**CTHT_0014340 (Pantothenate kinase-like protein), Chaetomium thermophilum**

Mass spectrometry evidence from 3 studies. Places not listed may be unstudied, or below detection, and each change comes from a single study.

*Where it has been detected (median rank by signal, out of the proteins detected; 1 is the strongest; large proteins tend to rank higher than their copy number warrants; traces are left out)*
- cultured cells  rank 2400 of 5000 (1 study)
- mycelium  rank 2300 of 3700 (1 study)

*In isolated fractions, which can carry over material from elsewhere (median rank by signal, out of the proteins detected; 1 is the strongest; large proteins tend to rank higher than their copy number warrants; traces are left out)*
- cultured cells, high-molecular-weight SEC fractions  rank 720 of 3000 (1 study)